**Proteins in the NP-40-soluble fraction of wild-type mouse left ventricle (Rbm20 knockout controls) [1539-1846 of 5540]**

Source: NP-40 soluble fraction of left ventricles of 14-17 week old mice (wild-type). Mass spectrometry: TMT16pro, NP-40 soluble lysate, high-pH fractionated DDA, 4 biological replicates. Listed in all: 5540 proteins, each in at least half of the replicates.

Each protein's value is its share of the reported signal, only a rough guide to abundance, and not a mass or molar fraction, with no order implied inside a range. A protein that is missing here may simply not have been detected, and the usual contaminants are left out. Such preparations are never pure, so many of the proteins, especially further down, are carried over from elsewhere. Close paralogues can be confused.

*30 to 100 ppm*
gene_name	protein_name	usual_location
2310061I04Rik	RIKEN cDNA 2310061I04 gene	
Abhd16a	Phosphatidylserine lipase ABHD16A	membrane
Ace	Angiotensin-converting enzyme	cell membrane and cytoplasm
Acot11	Acyl-coenzyme A thioesterase 11	mitochondrion and cytoplasm
Acox3	Peroxisomal acyl-coenzyme A oxidase 3	peroxisome
Acp6	Lysophosphatidic acid phosphatase type 6	mitochondrion
Actl6a	Actin-like protein 6A	nucleus
Acy3	N-acyl-aromatic-L-amino acid amidohydrolase (carboxylate-forming)	apical cell membrane and cytoplasm
Add3	Gamma-adducin	cytoplasm and cytoskeleton
Adipoq	Adiponectin	secreted
Ahnak2	AHNAK nucleoprotein 2	
Akap13	A-kinase anchor protein 13	cytoplasm and cytosol
Akt2	RAC-beta serine/threonine-protein kinase	cytoplasm and nucleus
Aldh1l1	Cytosolic 10-formyltetrahydrofolate dehydrogenase	cytoplasm and cytosol
Aldh3a2	Aldehyde dehydrogenase family 3 member A2	membrane and microsome membrane
Ap1m1	AP-1 complex subunit mu-1	Golgi and cytoplasmic vesicle
Ap3d1	AP-3 complex subunit delta-1	cytoplasm and Golgi
Apob	Apolipoprotein B-100	cytoplasm and secreted
Arhgap12	Rho GTPase-activating protein 12	
Arhgdib	Rho GDP-dissociation inhibitor 2	cytoplasm and cytosol
Arhgef1	Rho guanine nucleotide exchange factor 1	cytoplasm and membrane
Arhgef7	Rho guanine nucleotide exchange factor 7	cell junction and focal adhesion
Arih1	E3 ubiquitin-protein ligase ARIH1	cytoplasm and nucleus
Arl8b	ADP-ribosylation factor-like protein 8B	late endosome membrane and lysosome
Armc1	Armadillo repeat-containing protein 1	cytoplasm and mitochondrion
Arpc1b	Actin-related protein 2/3 complex subunit 1B	cytoplasm and cytoskeleton
Aspscr1	Tether containing UBX domain for GLUT4	endomembrane system and endoplasmic reticulum
Atad1	Outer mitochondrial transmembrane helix translocase	mitochondrion and peroxisome
Atp5mf	ATP synthase F(0) complex subunit f, mitochondrial	mitochondrion
Bcl2l13	Bcl-2-like protein 13	mitochondrion
Bnip2	BCL2/adenovirus E1B 19 kDa protein-interacting protein 2	cytoplasm and perinuclear region
Bphl	Serine hydrolase BPHL	mitochondrion
Bub3	Mitotic checkpoint protein BUB3	nucleus and chromosome
Camk2g	Calcium/calmodulin-dependent protein kinase type II subunit gamma	sarcoplasmic reticulum membrane
Capn7	Calpain-7	nucleus
Carm1	Histone-arginine methyltransferase CARM1	nucleus and cytoplasm
Cbr2	Carbonyl reductase [NADPH] 2	mitochondrion
Cbx5	Chromobox protein homolog 5	nucleus and chromosome
Cc2d1b	Coiled-coil and C2 domain-containing protein 1B	nucleus
Ccdc124	Coiled-coil domain-containing protein 124	cytoplasm and cytoskeleton
Cd300lg	CMRF35-like molecule 9	apical cell membrane and basolateral cell membrane
Cd93	Complement component C1q receptor	cell membrane
Cdc23	Cell division cycle protein 23 homolog	
Cdc42	Cell division control protein 42 homolog	cell membrane and midbody
Cdk16	Cyclin-dependent kinase 16	cytoplasm and cytoplasmic vesicle
Cdk5	Cyclin-dependent kinase 5	nucleus and cytoplasm
Cfl1	Cofilin-1	nucleus and cytoplasm
Chd4	Chromodomain-helicase-DNA-binding protein 4	nucleus and cytoplasm
Chmp1b1	Charged multivesicular body protein 1B1	cytoplasm and cytosol
Chmp2a	Charged multivesicular body protein 2a	late endosome membrane and cytoplasm
Chmp2b	Charged multivesicular body protein 2b	cytoplasm and cytosol
Chmp4b	Charged multivesicular body protein 4b	cytoplasm and cytosol
Chordc1	Cysteine and histidine-rich domain-containing protein 1	
Cisd2	CDGSH iron-sulfur domain-containing protein 2	endoplasmic reticulum and mitochondrion
Ckb	Creatine kinase B-type	cytoplasm and cytosol
Clint1	Clathrin interactor 1	cytoplasm and perinuclear region
Cmtr1	Cap-specific mRNA (nucleoside-2'-O-)-methyltransferase 1	nucleus
Cnp	2',3'-cyclic-nucleotide 3'-phosphodiesterase	membrane and melanosome
Coro6	Coronin-6	
Cotl1	Coactosin-like protein	cytoplasm and cytoskeleton
Cox5b	Cytochrome c oxidase subunit 5B, mitochondrial	mitochondrion
Cpne1	Copine-1	nucleus and cytoplasm
Cpq	Carboxypeptidase Q	endoplasmic reticulum and Golgi
Csnk1a1	Casein kinase I isoform alpha	cytoplasm and cytoskeleton
Csrp2	Cysteine and glycine-rich protein 2	nucleus
Cutc	Copper homeostasis protein cutC homolog	cytoplasm and nucleus
Cyfip1	Cytoplasmic FMR1-interacting protein 1	cytoplasm and perinuclear region
Cyrib	CYFIP-related Rac1 interactor B	membrane and mitochondrion
D8Ertd738e	Leydig cell tumor 10 kDa protein homolog	
Dab2	Disabled homolog 2	cytoplasmic vesicle and clathrin-coated vesicle membrane
Dbnl	Drebrin-like protein	cytoplasm and cytoskeleton
Ddo	D-aspartate oxidase	peroxisome and cytoplasm
Ddx42	ATP-dependent RNA helicase DDX42	cytoplasm and nucleus
Dhrs11	Dehydrogenase/reductase SDR family member 11	secreted
Dhrs7c	Dehydrogenase/reductase SDR family member 7C	sarcoplasmic reticulum membrane
Dhx15	ATP-dependent RNA helicase DHX15	nucleus and nucleolus
Dis3	Exosome complex exonuclease RRP44	cytoplasm and nucleus
Dnajc19	Mitochondrial import inner membrane translocase subunit TIM14	mitochondrion
Dnpep	Aspartyl aminopeptidase	cytoplasm
Dynll2	Dynein light chain 2, cytoplasmic	cytoplasm and cytoskeleton
Echdc1	Ethylmalonyl-CoA decarboxylase	cytoplasm and cytosol
Efhd2	EF-hand domain-containing protein D2	membrane raft
Efl1	Elongation factor-like GTPase 1	
Ehbp1	EH domain-binding protein 1	cytoplasm and membrane
Eif1ax	Eukaryotic translation initiation factor 1A, X-chromosomal	cytoplasm
Eif2b2	Translation initiation factor eIF2B subunit beta	cytoplasm and cytosol
Eif2b4	Translation initiation factor eIF2B subunit delta	cytoplasm and cytosol
Eif3m	Eukaryotic translation initiation factor 3 subunit M	cytoplasm
Endog	Endonuclease G, mitochondrial	mitochondrion
Eno2	Gamma-enolase	cytoplasm and cell membrane
Epb41l3	Band 4.1-like protein 3	cytoplasm and cytoskeleton
Erlin2	Erlin-2	endoplasmic reticulum
Erp44	Endoplasmic reticulum resident protein 44	endoplasmic reticulum
Exosc10	Exosome complex component 10	cytoplasm and nucleus
F13b	Coagulation factor XIII B chain	secreted
Fars2	Phenylalanine--tRNA ligase, mitochondrial	mitochondrion
Fblim1	Filamin-binding LIM protein 1	cell junction and focal adhesion
Fbln1	Fibulin-1	secreted and extracellular space
Fermt3	Fermitin family homolog 3	cell projection and podosome
Fetub	Fetuin-B	secreted
Fkbp8	Peptidyl-prolyl cis-trans isomerase FKBP8	mitochondrion
Fmo1	Flavin-containing monooxygenase 1	endoplasmic reticulum
Fn3krp	Ketosamine-3-kinase	
Gadd45gip1	Large ribosomal subunit protein mL64	mitochondrion and nucleus
Gcn1	Stalled ribosome sensor GCN1	cytoplasm
Glul	Glutamine synthetase	cytoplasm and cytosol
Golga1	Golgin subfamily A member 1	Golgi and cytoplasmic vesicle
Gpd2	Glycerol-3-phosphate dehydrogenase, mitochondrial	mitochondrion
Grb14	Growth factor receptor-bound protein 14	cytoplasm and endosome membrane
Gstz1	Maleylacetoacetate isomerase	cytoplasm
Gtpbp1	GTP-binding protein 1	cytoplasm
Gucy1b1	Guanylate cyclase soluble subunit beta-1	cytoplasm
H4c1	Histone H4	nucleus and chromosome
Hdac2	Histone deacetylase 2	nucleus and cytoplasm
Hist2h2aa1	Histone H2A type 2-A	nucleus and chromosome
Hmbs	Porphobilinogen deaminase	cytoplasm and cytosol
Hnmt	Histamine N-methyltransferase	cytoplasm
Hnrnpf	Heterogeneous nuclear ribonucleoprotein F	nucleus and nucleoplasm
Hook1	Protein Hook homolog 1	cytoplasm and cytoskeleton
Hsd17b11	Estradiol 17-beta-dehydrogenase 11	endoplasmic reticulum and lipid droplet
Hspa12a	Heat shock 70 kDa protein 12A	cytoplasm and nucleus
Hspb1	Heat shock protein beta-1	cytoplasm and nucleus
Htatsf1	17S U2 SnRNP complex component HTATSF1	nucleus and chromosome
Ifi204	Interferon-activable protein 204	nucleus and nucleolus
Ighg2b	Immunoglobulin heavy constant gamma 2B	cell membrane and secreted
Igkc	Immunoglobulin kappa constant	
Il16	Pro-interleukin-16	secreted and cytoplasm
Ilf2	Interleukin enhancer-binding factor 2	nucleus and nucleolus
Impdh2	Inosine-5'-monophosphate dehydrogenase 2	cytoplasm and nucleus
Kank2	KN motif and ankyrin repeat domain-containing protein 2	cytoplasm and mitochondrion
Kif21a	Kinesin-like protein KIF21A	cytoplasm and cytoskeleton
Klhl31	Kelch-like protein 31	
Lamp2	Lysosome-associated membrane glycoprotein 2	lysosome and endosome membrane
Ldhc	L-lactate dehydrogenase C chain	cytoplasm
Lipt1	Lipoyl amidotransferase LIPT1, mitochondrial	mitochondrion
Lmcd1	LIM and cysteine-rich domains protein 1	cytoplasm and nucleus
Lmnb2	Lamin-B2	nucleus
Lmod2	Leiomodin-2	cytoplasm and myofibril
Lnpk	Endoplasmic reticulum junction formation protein lunapark	endoplasmic reticulum
Lpp	Lipoma-preferred partner homolog	nucleus and cytoplasm
Map1s	Microtubule-associated protein 1S	nucleus and cytoplasm
Map2k3	Dual specificity mitogen-activated protein kinase kinase 3	
Map4k4	Mitogen-activated protein kinase kinase kinase kinase 4	cytoplasm
Map7	Ensconsin	cytoplasm and perinuclear region
Mapk14	Mitogen-activated protein kinase 14	cytoplasm and nucleus
Mcat	Malonyl-CoA-acyl carrier protein transacylase, mitochondrial	mitochondrion
Mcf2l	Guanine nucleotide exchange factor DBS	cytoplasm and cell membrane
Mcur1	Mitochondrial calcium uniporter regulator 1	mitochondrion
Mfn2	Mitofusin-2	mitochondrion
Mical1	[F-actin]-monooxygenase MICAL1	cytoplasm and cytoskeleton
Mkrn2	E3 ubiquitin-protein ligase makorin-2	cytoplasm and nucleus
Mmab	Corrinoid adenosyltransferase MMAB	mitochondrion
Mmrn2	Multimerin-2	secreted and extracellular space
Mrpl15	Large ribosomal subunit protein uL15m	mitochondrion
Mrpl38	Large ribosomal subunit protein mL38	mitochondrion
Mrpl48	Large ribosomal subunit protein mL48	mitochondrion
Mrps22	Small ribosomal subunit protein mS22	mitochondrion
Mrps7	Small ribosomal subunit protein uS7m	mitochondrion
Mtnd5	NADH-ubiquinone oxidoreductase chain 5	mitochondrion
Mto1	5-taurinomethyluridine-[tRNA] synthase subunit MTO1, mitochondrial	mitochondrion
Mtrex	Exosome RNA helicase MTR4	nucleus and nucleoplasm
Mtrf1l	Peptide chain release factor 1-like, mitochondrial	mitochondrion
Mydgf	Myeloid-derived growth factor	secreted and endoplasmic reticulum
Myzap	Myocardial zonula adherens protein	cytoplasm and cytoskeleton
Nae1	NEDD8-activating enzyme E1 regulatory subunit	cell membrane
Napa	Alpha-soluble NSF attachment protein	cell membrane
Nceh1	Neutral cholesterol ester hydrolase 1	cell membrane and microsome
Nck1	SH2/SH3 adapter protein Nck1	cytoplasm and endoplasmic reticulum
Ndufa2	NADH dehydrogenase [ubiquinone] 1 alpha subcomplex subunit 2	mitochondrion
Ndufc2	NADH dehydrogenase [ubiquinone] 1 subunit C2	mitochondrion
Neb	Nebulin	
Nif3l1	NIF3-like protein 1	cytoplasm and nucleus
Nmi	N-myc-interactor	cytoplasm and nucleus
Nqo2	Ribosyldihydronicotinamide dehydrogenase [quinone]	cytoplasm
Nt5c2	Cytosolic purine 5'-nucleotidase	cytoplasm and cytosol
Nudt6	Nucleoside diphosphate-linked moiety X motif 6	cytoplasm and nucleus
Nudt7	Peroxisomal coenzyme A diphosphatase NUDT7	peroxisome
Nup155	Nuclear pore complex protein Nup155	nucleus and nuclear pore complex
Orm1	Alpha-1-acid glycoprotein 1	secreted
Osbpl1a	Oxysterol-binding protein-related protein 1	late endosome
Osbpl9	Oxysterol-binding protein-related protein 9	late endosome membrane and Golgi
P3h1	Prolyl 3-hydroxylase 1	endoplasmic reticulum and secreted
P4ha1	Prolyl 4-hydroxylase subunit alpha-1	endoplasmic reticulum
P4ha2	Prolyl 4-hydroxylase subunit alpha-2	endoplasmic reticulum
Parp3	Protein mono-ADP-ribosyltransferase PARP3	nucleus and chromosome
Pcbp2	Poly(rC)-binding protein 2	nucleus and cytoplasm
Pcna	Proliferating cell nuclear antigen	nucleus
Pdcd4	Programmed cell death protein 4	nucleus and cytoplasm
Pde2a	cGMP-dependent 3',5'-cyclic phosphodiesterase	cytoplasm and mitochondrion
Pecam1	Platelet endothelial cell adhesion molecule	cell membrane and membrane raft
Pelo	Protein pelota homolog	cytoplasm
Pex1	Peroxisomal ATPase PEX1	cytoplasm and cytosol
Pfn2	Profilin-2	cytoplasm and cytoskeleton
Pgm2l1	Glucose 1,6-bisphosphate synthase	cytoplasm and cytosol
Pgm3	Phosphoacetylglucosamine mutase	
Pip4k2b	Phosphatidylinositol 5-phosphate 4-kinase type-2 beta	endoplasmic reticulum and cell membrane
Pitpnb	Phosphatidylinositol transfer protein beta isoform	Golgi and endoplasmic reticulum
Pkn2	Serine/threonine-protein kinase N2	cytoplasm and nucleus
Plcd1	1-phosphatidylinositol 4,5-bisphosphate phosphodiesterase delta-1	
Plcg2	1-phosphatidylinositol 4,5-bisphosphate phosphodiesterase gamma-2	membrane raft
Plekhm2	Pleckstrin homology domain-containing family M member 2	cytoplasm and lysosome
Plod1	Procollagen-lysine,2-oxoglutarate 5-dioxygenase 1	rough endoplasmic reticulum membrane
Pmm2	Phosphomannomutase 2	cytoplasm
Pnkp	Bifunctional polynucleotide phosphatase/kinase	nucleus
Pnp	Purine nucleoside phosphorylase	cytoplasm
Pon1	Serum paraoxonase/arylesterase 1	secreted and extracellular space
Postn	Periostin	Golgi and secreted
Ppa2	Inorganic pyrophosphatase 2, mitochondrial	mitochondrion
Ppfia1	Ppfia1 protein	
Ppid	Peptidyl-prolyl cis-trans isomerase D	cytoplasm and nucleus
Ppp1ca	Serine/threonine-protein phosphatase PP1-alpha catalytic subunit	cytoplasm and nucleus
Ppp1r7	Protein phosphatase 1 regulatory subunit 7	nucleus
Ppt1	Palmitoyl-protein thioesterase 1	lysosome and secreted
Prepl	Prolyl endopeptidase-like	cytoplasm and cytosol
Prkce	Protein kinase C epsilon type	cytoplasm and cytoskeleton
Prob1	Proline-rich basic protein 1	
Prpf8	Pre-mRNA-processing-splicing factor 8	nucleus
Psmb2	Proteasome subunit beta type-2	cytoplasm and nucleus
Psmb7	Proteasome subunit beta type-7	cytoplasm and nucleus
Ptk2	Focal adhesion kinase 1	cell junction and focal adhesion
Ptpa	Serine/threonine-protein phosphatase 2A activator	cytoplasm and nucleus
Q8VE95	UPF0598 protein C8orf82 homolog	
Rab3gap1	Rab3 GTPase-activating protein catalytic subunit	cytoplasm and endoplasmic reticulum
Rabgap1	Rab GTPase-activating protein 1	cytoplasm and cytosol
Rae1	mRNA export factor	cytoplasm and nucleus
Ralgapa1	Ral GTPase-activating protein subunit alpha-1	cytoplasm and nucleus
Rbm26	RNA-binding protein 26	
Rigi	Antiviral innate immune response receptor RIG-I	cytoplasm and cell projection
RO60	RNA-binding protein Ro60	cytoplasm
Rpa1	Replication protein A 70 kDa DNA-binding subunit	nucleus and pml body
Rpl22	Large ribosomal subunit protein eL22	cytoplasm
Rpl27a	Large ribosomal subunit protein uL15	cytoplasm
Rpl36	Large ribosomal subunit protein eL36	cytoplasm and cytosol
Rpl38	Large ribosomal subunit protein eL38	cytoplasm
Rps29	Small ribosomal subunit protein uS14	cytoplasm and cytosol
Rpsa	Small ribosomal subunit protein uS2	cell membrane and cytoplasm
Rtn2	Reticulon-2	endoplasmic reticulum and sarcoplasmic reticulum membrane
Sar1a	Small COPII coat GTPase SAR1A	endoplasmic reticulum and Golgi
Scfd1	Sec1 family domain-containing protein 1	cytoplasm and endoplasmic reticulum
Scrn3	Secernin-3	
Sec16a	Protein transport protein Sec16A	endoplasmic reticulum and Golgi
Sec22b	Vesicle-trafficking protein SEC22b	endoplasmic reticulum and Golgi
Septin4	Septin-4	cytoplasm and cell projection
Sf3b1	Splicing factor 3B subunit 1	nucleus
Sik3	Serine/threonine-protein kinase SIK3	cytoplasm
Skic2	Superkiller complex protein 2	nucleus and cytoplasm
Slc12a4	Solute carrier family 12 member 4	cell membrane
Slc16a1	Monocarboxylate transporter 1	cell membrane and basolateral cell membrane
Slc25a22	Mitochondrial glutamate carrier 1	mitochondrion
Slfn5	Schlafen family member 5	
Smad4	Mothers against decapentaplegic homolog 4	cytoplasm and nucleus
Smarca4	SWI/SNF-related matrix-associated actin-dependent regulator of chromatin subfamily A member 4	nucleus
Snca	Alpha-synuclein	cytoplasm and membrane
Snx27	Sorting nexin-27	early endosome membrane and cytoplasm
Snx9	Sorting nexin-9	cytoplasmic vesicle membrane and cell membrane
Specc1l	Cytospin-A	cytoplasm and cytoskeleton
Srgap2	SLIT-ROBO Rho GTPase-activating protein 2	cell membrane and cell projection
Srsf3	Serine/arginine-rich splicing factor 3	nucleus and cytoplasm
Stambp	STAM-binding protein	nucleus and membrane
Stk10	Serine/threonine-protein kinase 10	cell membrane
Stk24	Serine/threonine-protein kinase 24	cytoplasm and nucleus
Stk38	Serine/threonine-protein kinase 38	nucleus and cytoplasm
Stxbp1	Syntaxin-binding protein 1	cytoplasm and cytosol
Sub1	Activated RNA polymerase II transcriptional coactivator p15	nucleus
Supt5h	Transcription elongation factor SPT5	nucleus
Swap70	Switch-associated protein 70	cytoplasm and cell membrane
Synpo2l	Synaptopodin 2-like protein	cytoplasm and cytoskeleton
Taok1	Serine/threonine-protein kinase TAO1	cytoplasm
Tbc1d15	TBC1 domain family member 15	cytoplasm
Tbc1d5	TBC1 domain family member 5	endosome membrane and cytoplasmic vesicle
Tecpr1	Tectonin beta-propeller repeat-containing protein 1	cytoplasmic vesicle and autophagosome membrane
Tfb1m	Dimethyladenosine transferase 1, mitochondrial	mitochondrion
Thrap3	Thyroid hormone receptor-associated protein 3	nucleus and nucleoplasm
Thumpd1	THUMP domain-containing protein 1	
Tiprl	TIP41-like protein	cytoplasm
Tkfc	Triokinase/FMN cyclase	
Tnni3k	Serine/threonine-protein kinase TNNI3K	nucleus and cytoplasm
Tns2	Tensin-2	cell junction and focal adhesion
Tpd52l2	Tumor protein D54	
Tppp	Tubulin polymerization-promoting protein	Golgi and cytoplasm
Trappc11	Trafficking protein particle complex subunit 11	Golgi
Trim47	E3 ubiquitin-protein ligase TRIM47	cytoplasm and nucleus
Trmt10c	tRNA methyltransferase 10 homolog C	mitochondrion
Tst	Thiosulfate sulfurtransferase	mitochondrion
Ttc38	Tetratricopeptide repeat protein 38	
Tubb3	Tubulin beta-3 chain	cytoplasm and cytoskeleton
Txlna	Alpha-taxilin	
Uba3	NEDD8-activating enzyme E1 catalytic subunit	
Ube4a	Ubiquitin conjugation factor E4 A	cytoplasm
Ublcp1	Ubiquitin-like domain-containing CTD phosphatase 1	nucleus
Ubr2	E3 ubiquitin-protein ligase UBR2	nucleus and chromosome
Ubxn1	UBX domain-containing protein 1	cytoplasm
Unc45a	Protein unc-45 homolog A	cytoplasm and perinuclear region
Uqcc1	Ubiquinol-cytochrome c reductase complex assembly factor 1	mitochondrion and cytoplasmic vesicle
Usp13	Ubiquitin carboxyl-terminal hydrolase 13	cytoplasm
Usp2	Ubiquitin carboxyl-terminal hydrolase 2	cytoplasm and perinuclear region
Vapb	Vesicle-associated membrane protein-associated protein B	endoplasmic reticulum
Vps33a	Vacuolar protein sorting-associated protein 33A	cytoplasmic vesicle and late endosome membrane
Vps4b	Vacuolar protein sorting-associated protein 4B	late endosome membrane
Wars2	Tryptophan--tRNA ligase, mitochondrial	mitochondrion
Wasf2	Actin-binding protein WASF2	cytoplasm and cytoskeleton
Washc2	WASH complex subunit 2	early endosome membrane and cell membrane
Washc5	WASH complex subunit 5	cytoplasm and cytosol
Wdr37	WD repeat-containing protein 37	cytoplasm and nucleus
Wdr48	WD repeat-containing protein 48	nucleus and cytoplasm
Xpo1	Exportin-1	cytoplasm and nucleus
Ywhab	14-3-3 protein beta/alpha	cytoplasm and melanosome
Zc3hav1	Zinc finger CCCH-type antiviral protein 1	cytoplasm and nucleus